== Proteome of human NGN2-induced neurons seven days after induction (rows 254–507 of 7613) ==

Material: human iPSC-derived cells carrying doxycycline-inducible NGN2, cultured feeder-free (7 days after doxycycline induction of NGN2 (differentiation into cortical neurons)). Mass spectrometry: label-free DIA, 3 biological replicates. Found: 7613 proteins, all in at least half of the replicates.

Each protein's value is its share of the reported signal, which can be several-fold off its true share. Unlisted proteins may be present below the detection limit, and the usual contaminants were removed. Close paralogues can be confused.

254. SSBP1, Single-stranded DNA-binding protein, mitochondrial | 0.073%
255. PPP2R1A, Serine/threonine-protein phosphatase 2A 65 kDa regulatory subunit A alpha isoform | 0.073%
256. GNAI2, Guanine nucleotide-binding protein G(i) subunit alpha-2 | 0.073%
257. EIF4A1, Eukaryotic initiation factor 4A-I | 0.072%
258. HP1BP3, Heterochromatin protein 1-binding protein 3 | 0.072%
259. RAC1, Ras-related C3 botulinum toxin substrate 1 | 0.071%
260. TPM3, Tropomyosin alpha-3 chain | 0.071%
261. KLC4, Kinesin light chain 4 | 0.071%
262. HNRNPA0, Heterogeneous nuclear ribonucleoprotein A0 | 0.071%
263. GNS, N-acetylglucosamine-6-sulfatase | 0.07%
264. UQCRFS1, Cytochrome b-c1 complex subunit Rieske, mitochondrial | 0.07%
265. KHDRBS1, KH domain-containing, RNA-binding, signal transduction-associated protein 1 | 0.07%
266. GPI, Glucose-6-phosphate isomerase | 0.069%
267. ACAA2, 3-ketoacyl-CoA thiolase, mitochondrial | 0.069%
268. YARS1, Tyrosine--tRNA ligase, cytoplasmic | 0.069%
269. MATR3, Matrin-3 | 0.069%
270. NME2, Nucleoside diphosphate kinase B | 0.068%
271. CCT5, T-complex protein 1 subunit epsilon | 0.068%
272. RPN1, Dolichyl-diphosphooligosaccharide--protein glycosyltransferase subunit 1 | 0.068%
273. SEPTIN7, Septin-7 | 0.068%
274. RPS11, Small ribosomal subunit protein uS17 | 0.068%
275. RPL35A, Large ribosomal subunit protein eL33 | 0.068%
276. RPS21, Small ribosomal subunit protein eS21 | 0.067%
277. CLTCL1, Clathrin heavy chain 2 | 0.067%
278. PLBD2, Putative phospholipase B-like 2 | 0.067%
279. HADHB, Trifunctional enzyme subunit beta, mitochondrial | 0.067%
280. APEX1, DNA repair nuclease/redox regulator APEX1 | 0.067%
281. RPS19, Small ribosomal subunit protein eS19 | 0.067%
282. GDI1, Rab GDP dissociation inhibitor alpha | 0.067%
283. RPL32, Large ribosomal subunit protein eL32 | 0.066%
284. LRRC59, Leucine-rich repeat-containing protein 59 | 0.066%
285. ACAT2, Acetyl-CoA acetyltransferase, cytosolic | 0.066%
286. SLC25A11, Mitochondrial 2-oxoglutarate/malate carrier protein | 0.066%
287. PAFAH1B2, Platelet-activating factor acetylhydrolase IB subunit alpha2 | 0.065%
288. EIF4A3, Eukaryotic initiation factor 4A-III | 0.065%
289. NIPSNAP1, Protein NipSnap homolog 1 | 0.065%
290. PSMB2, Proteasome subunit beta type-2 | 0.065%
291. FKBP3, Peptidyl-prolyl cis-trans isomerase FKBP3 | 0.065%
292. RPS15A, Small ribosomal subunit protein uS8 | 0.065%
293. FUBP1, Far upstream element-binding protein 1 | 0.065%
294. UQCRC1, Cytochrome b-c1 complex subunit 1, mitochondrial | 0.065%
295. AKR1B1, Aldo-keto reductase family 1 member B1 | 0.065%
296. RPL18A, Large ribosomal subunit protein eL20 | 0.065%
297. PRDX3, Thioredoxin-dependent peroxide reductase, mitochondrial | 0.065%
298. IMPDH2, Inosine-5'-monophosphate dehydrogenase 2 | 0.064%
299. VAT1, Synaptic vesicle membrane protein VAT-1 homolog | 0.064%
300. IMMT, MICOS complex subunit MIC60 | 0.063%
301. RPS27L, Ribosomal protein eS27-like | 0.063%
302. HMGCS1, Hydroxymethylglutaryl-CoA synthase, cytoplasmic | 0.063%
303. ENO3, Beta-enolase | 0.063%
304. FH, Fumarate hydratase, mitochondrial | 0.062%
305. SNRPB, Small nuclear ribonucleoprotein-associated proteins B and B' | 0.062%
306. RPS6, Small ribosomal subunit protein eS6 | 0.062%
307. DDX17, Probable ATP-dependent RNA helicase DDX17 | 0.062%
308. ASS1, Argininosuccinate synthase | 0.062%
309. TRIM28, Transcription intermediary factor 1-beta | 0.061%
310. HNRNPDL, Heterogeneous nuclear ribonucleoprotein D-like | 0.061%
311. SLC25A4, ADP/ATP translocase 1 | 0.061%
312. ENO2, Gamma-enolase | 0.061%
313. COX6C, Cytochrome c oxidase subunit 6C | 0.061%
314. HSPA9, Stress-70 protein, mitochondrial | 0.061%
315. LAMP1, Lysosome-associated membrane glycoprotein 1 | 0.061%
316. NES, Nestin | 0.061%
317. RPL26, Large ribosomal subunit protein uL24 | 0.061%
318. DYNC1LI1, Cytoplasmic dynein 1 light intermediate chain 1 | 0.06%
319. PPP1CC, Serine/threonine-protein phosphatase PP1-gamma catalytic subunit | 0.06%
320. RPLP0, Large ribosomal subunit protein uL10 | 0.06%
321. DDAH2, Putative hydrolase DDAH2 | 0.06%
322. ATIC, Bifunctional purine biosynthesis protein ATIC | 0.06%
323. RHOC, Rho-related GTP-binding protein RhoC | 0.059%
324. CAND1, Cullin-associated NEDD8-dissociated protein 1 | 0.059%
325. SPTBN1, Spectrin beta chain, non-erythrocytic 1 | 0.059%
326. KLC1, Kinesin light chain 1 | 0.059%
327. PARK7, Parkinson disease protein 7 | 0.059%
328. SUCLA2, Succinate--CoA ligase [ADP-forming] subunit beta, mitochondrial | 0.059%
329. ADH5, Alcohol dehydrogenase class-3 | 0.059%
330. ATP5MG, ATP synthase F(0) complex subunit g, mitochondrial | 0.058%
331. PDHB, Pyruvate dehydrogenase E1 component subunit beta, mitochondrial | 0.058%
332. PSMC3, 26S proteasome regulatory subunit 6A | 0.058%
333. FAU, Ubiquitin-like FUBI-ribosomal protein eS30 fusion protein | 0.058%
334. APMAP, Adipocyte plasma membrane-associated protein | 0.058%
335. SPTAN1, Spectrin alpha chain, non-erythrocytic 1 | 0.058%
336. TMX1, Thioredoxin-related transmembrane protein 1 | 0.058%
337. KRAS, GTPase KRas | 0.058%
338. SSB, Lupus La protein | 0.058%
339. KRT19, Keratin, type I cytoskeletal 19 | 0.058%
340. MYL12B/MYL12A, Myosin regulatory light chain 12B | 0.057%
341. RPL30, Large ribosomal subunit protein eL30 | 0.057%
342. ENO1, Alpha-enolase | 0.057%
343. TRAP1, Heat shock protein 75 kDa, mitochondrial | 0.057%
344. RPL23, Large ribosomal subunit protein uL14 | 0.057%
345. FABP5, Fatty acid-binding protein 5 | 0.057%
346. RUFY3, Protein RUFY3 | 0.056%
347. COTL1, Coactosin-like protein | 0.056%
348. ATP6V1A, V-type proton ATPase catalytic subunit A | 0.056%
349. RPL22, Large ribosomal subunit protein eL22 | 0.056%
350. MRTO4, mRNA turnover protein 4 homolog | 0.055%
351. DHCR24, Delta(24)-sterol reductase | 0.055%
352. GOT1, Aspartate aminotransferase, cytoplasmic | 0.055%
353. ILF3, Interleukin enhancer-binding factor 3 | 0.055%
354. RUVBL2, RuvB-like 2 | 0.055%
355. PDIA6, Protein disulfide-isomerase A6 | 0.054%
356. ACTN1, Alpha-actinin-1 | 0.054%
357. FARSB, Phenylalanine--tRNA ligase beta subunit | 0.054%
358. CIRBP, Cold-inducible RNA-binding protein | 0.054%
359. BSG, Basigin | 0.054%
360. ELOB, Elongin-B | 0.054%
361. DLAT, Dihydrolipoyllysine-residue acetyltransferase component of pyruvate dehydrogenase complex, mitochondrial | 0.054%
362. SLC25A13, Electrogenic aspartate/glutamate antiporter SLC25A13, mitochondrial | 0.053%
363. U2AF2, Splicing factor U2AF 65 kDa subunit | 0.053%
364. RPL11, Large ribosomal subunit protein uL5 | 0.053%
365. DNM2, Dynamin-2 | 0.053%
366. WDR1, WD repeat-containing protein 1 | 0.053%
367. SND1, Staphylococcal nuclease domain-containing protein 1 | 0.053%
368. EEF1D, Elongation factor 1-delta | 0.053%
369. ERP29, Endoplasmic reticulum resident protein 29 | 0.052%
370. PSMD13, 26S proteasome non-ATPase regulatory subunit 13 | 0.052%
371. PDHA1, Pyruvate dehydrogenase E1 component subunit alpha, somatic form, mitochondrial | 0.052%
372. SFXN1, Sideroflexin-1 | 0.052%
373. MAPRE2, Microtubule-associated protein RP/EB family member 2 | 0.052%
374. ATP2A2, Sarcoplasmic/endoplasmic reticulum calcium ATPase 2 | 0.051%
375. CAPZA1, F-actin-capping protein subunit alpha-1 | 0.051%
376. CTBP1, C-terminal-binding protein 1 | 0.051%
377. HMGA1, High mobility group protein HMG-I/HMG-Y | 0.051%
378. RPS8, Small ribosomal subunit protein eS8 | 0.051%
379. TAGLN3, Transgelin-3 | 0.051%
380. GLUD1, Glutamate dehydrogenase 1, mitochondrial | 0.051%
381. OGDH, 2-oxoglutarate dehydrogenase complex component E1 | 0.051%
382. CARHSP1, Calcium-regulated heat-stable protein 1 | 0.051%
383. SNRPD3, Small nuclear ribonucleoprotein Sm D3 | 0.05%
384. RPL3, Large ribosomal subunit protein uL3 | 0.05%
385. HNRNPR, Heterogeneous nuclear ribonucleoprotein R | 0.05%
386. SCARB2, Lysosome membrane protein 2 | 0.05%
387. L1CAM, Neural cell adhesion molecule L1 | 0.05%
388. ACADM, Medium-chain specific acyl-CoA dehydrogenase, mitochondrial | 0.05%
389. STOML2, Stomatin-like protein 2, mitochondrial | 0.05%
390. DLD, Dihydrolipoyl dehydrogenase, mitochondrial | 0.05%
391. ANP32B, Acidic leucine-rich nuclear phosphoprotein 32 family member B | 0.05%
392. STXBP1, Syntaxin-binding protein 1 | 0.049%
393. CYB5R3, NADH-cytochrome b5 reductase 3 | 0.049%
394. PARP1, Poly [ADP-ribose] polymerase 1 | 0.049%
395. GNAO1, Guanine nucleotide-binding protein G(o) subunit alpha | 0.049%
396. DDX1, ATP-dependent RNA helicase DDX1 | 0.049%
397. IRGQ, Immunity-related GTPase family Q protein | 0.049%
398. MSN, Moesin | 0.049%
399. ACTR1A, Alpha-centractin | 0.049%
400. VARS1, Valine--tRNA ligase | 0.048%
401. DCTN2, Dynactin subunit 2 | 0.048%
402. CAP1, Adenylyl cyclase-associated protein 1 | 0.048%
403. VPS35, Vacuolar protein sorting-associated protein 35 | 0.048%
404. MYL6, Myosin light polypeptide 6 | 0.048%
405. COX5A, Cytochrome c oxidase subunit 5A, mitochondrial | 0.048%
406. USP5, Ubiquitin carboxyl-terminal hydrolase 5 | 0.048%
407. CALU, Calumenin | 0.048%
408. DARS1, Aspartate--tRNA ligase, cytoplasmic | 0.048%
409. EDIL3, EGF-like repeat and discoidin I-like domain-containing protein 3 | 0.048%
410. MT-CO2, Cytochrome c oxidase subunit 2 | 0.047%
411. PSMD11, 26S proteasome non-ATPase regulatory subunit 11 | 0.047%
412. PSMA4, Proteasome subunit alpha type-4 | 0.047%
413. PSMB4, Proteasome subunit beta type-4 | 0.047%
414. NAPA, Alpha-soluble NSF attachment protein | 0.047%
415. AARS1, Alanine--tRNA ligase, cytoplasmic | 0.047%
416. ATP5F1D, ATP synthase F(1) complex subunit delta, mitochondrial | 0.047%
417. PAICS, Bifunctional phosphoribosylaminoimidazole carboxylase/phosphoribosylaminoimidazole succinocarboxamide synthetase | 0.047%
418. PGRMC1, Membrane-associated progesterone receptor component 1 | 0.047%
419. GLO1, Lactoylglutathione lyase | 0.046%
420. PCMT1, Protein-L-isoaspartate(D-aspartate) O-methyltransferase | 0.046%
421. ETFB, Electron transfer flavoprotein subunit beta | 0.046%
422. CS, Citrate synthase, mitochondrial | 0.046%
423. ARPC3, Actin-related protein 2/3 complex subunit 3 | 0.046%
424. RAD23B, UV excision repair protein RAD23 homolog B | 0.046%
425. LSS, Lanosterol synthase | 0.046%
426. RPS14, Small ribosomal subunit protein uS11 | 0.046%
427. IPO5, Importin-5 | 0.046%
428. DPYSL5, Dihydropyrimidinase-related protein 5 | 0.045%
429. FLNB, Filamin-B | 0.045%
430. PYGM, Glycogen phosphorylase, muscle form | 0.045%
431. PSMC2, 26S proteasome regulatory subunit 7 | 0.045%
432. IGF2BP2, Insulin-like growth factor 2 mRNA-binding protein 2 | 0.045%
433. AP1B1, AP-1 complex subunit beta-1 | 0.045%
434. TBCB, Tubulin-folding cofactor B | 0.045%
435. DNM1L, Dynamin-1-like protein | 0.045%
436. CAPZB, F-actin-capping protein subunit beta | 0.044%
437. TMSB4X, Thymosin beta-4 | 0.044%
438. SYP, Synaptophysin | 0.044%
439. TMED10, Transmembrane emp24 domain-containing protein 10 | 0.044%
440. NNT, NAD(P) transhydrogenase, mitochondrial | 0.044%
441. RPL12, Large ribosomal subunit protein uL11 | 0.044%
442. MAPRE1, Microtubule-associated protein RP/EB family member 1 | 0.044%
443. LAMP2, Lysosome-associated membrane glycoprotein 2 | 0.044%
444. OLA1, Obg-like ATPase 1 | 0.044%
445. PSMC4, 26S proteasome regulatory subunit 6B | 0.044%
446. TALDO1, Transaldolase | 0.044%
447. PSMD3, 26S proteasome non-ATPase regulatory subunit 3 | 0.044%
448. DDT, D-dopachrome decarboxylase | 0.044%
449. EPB41L3, Band 4.1-like protein 3 | 0.044%
450. RTN3, Reticulon-3 | 0.044%
451. NUTF2, Nuclear transport factor 2 | 0.044%
452. RPL36A/RPL36AL, Large ribosomal subunit protein eL42 | 0.043%
453. TBCA, Tubulin-specific chaperone A | 0.043%
454. TARS1, Threonine--tRNA ligase 1, cytoplasmic | 0.043%
455. PAFAH1B1, Platelet-activating factor acetylhydrolase IB subunit beta | 0.043%
456. PFKL, ATP-dependent 6-phosphofructokinase, liver type | 0.043%
457. DYNLRB1, Dynein light chain roadblock-type 1 | 0.043%
458. NME1, Nucleoside diphosphate kinase A | 0.043%
459. RPN2, Dolichyl-diphosphooligosaccharide--protein glycosyltransferase subunit 2 | 0.042%
460. PA2G4, Proliferation-associated protein 2G4 | 0.042%
461. HSPH1, Heat shock protein 105 kDa | 0.042%
462. ERP44, Endoplasmic reticulum resident protein 44 | 0.042%
463. GARS1, Glycine--tRNA ligase | 0.042%
464. DYNC1I2, Cytoplasmic dynein 1 intermediate chain 2 | 0.042%
465. KLC2, Kinesin light chain 2 | 0.042%
466. SRM, Spermidine synthase | 0.042%
467. RBBP4, Histone-binding protein RBBP4 | 0.042%
468. COPA, Coatomer subunit alpha | 0.042%
469. RANBP1, Ran-specific GTPase-activating protein | 0.042%
470. ARPC1A, Actin-related protein 2/3 complex subunit 1A | 0.042%
471. HACD3, Very-long-chain (3R)-3-hydroxyacyl-CoA dehydratase 3 | 0.042%
472. TBC1D9, TBC1 domain family member 9 | 0.042%
473. SNCG, Gamma-synuclein | 0.041%
474. EIF4G2, Eukaryotic translation initiation factor 4 gamma 2 | 0.041%
475. HYOU1, Hypoxia up-regulated protein 1 | 0.041%
476. PSMD2, 26S proteasome non-ATPase regulatory subunit 2 | 0.041%
477. SUPT16H, FACT complex subunit SPT16 | 0.041%
478. RPL9, Large ribosomal subunit protein uL6 | 0.041%
479. PSMD8, 26S proteasome non-ATPase regulatory subunit 8 | 0.041%
480. PCK2, Phosphoenolpyruvate carboxykinase [GTP], mitochondrial | 0.041%
481. RUVBL1, RuvB-like 1 | 0.041%
482. RTCB, RNA-splicing ligase RtcB homolog | 0.04%
483. RPS17, Small ribosomal subunit protein eS17 | 0.04%
484. EIF3CL/EIF3C, Eukaryotic translation initiation factor 3 subunit C-like protein | 0.04%
485. NDUFS3, NADH dehydrogenase [ubiquinone] iron-sulfur protein 3, mitochondrial | 0.04%
486. PFKM, ATP-dependent 6-phosphofructokinase, muscle type | 0.04%
487. ATP1B1, Sodium/potassium-transporting ATPase subunit beta-1 | 0.04%
488. RPLP2, Large ribosomal subunit protein P2 | 0.04%
489. LIN7A, Protein lin-7 homolog A | 0.04%
490. RAB1B, Ras-related protein Rab-1B | 0.04%
491. LARS1, Leucine--tRNA ligase, cytoplasmic | 0.039%
492. ATP5ME, ATP synthase F(0) complex subunit e, mitochondrial | 0.039%
493. PSMD12, 26S proteasome non-ATPase regulatory subunit 12 | 0.039%
494. MYH9, Myosin-9 | 0.039%
495. SARNP, SAP domain-containing ribonucleoprotein | 0.039%
496. PSPC1, Paraspeckle component 1 | 0.039%
497. COPB2, Coatomer subunit beta' | 0.039%
498. ARF4, ADP-ribosylation factor 4 | 0.039%
499. DEK, Protein DEK | 0.039%
500. CD47, Leukocyte surface antigen CD47 | 0.039%
501. NEDD8, Ubiquitin-like protein NEDD8 | 0.039%
502. NDUFS8, NADH dehydrogenase [ubiquinone] iron-sulfur protein 8, mitochondrial | 0.039%
503. MYEF2, Myelin expression factor 2 | 0.039%
504. ST13P4, Putative protein FAM10A4 | 0.039%
505. ALDH7A1, Alpha-aminoadipic semialdehyde dehydrogenase | 0.038%
506. PSMC1, 26S proteasome regulatory subunit 4 | 0.038%
507. DYNLL1, Dynein light chain 1, cytoplasmic | 0.038%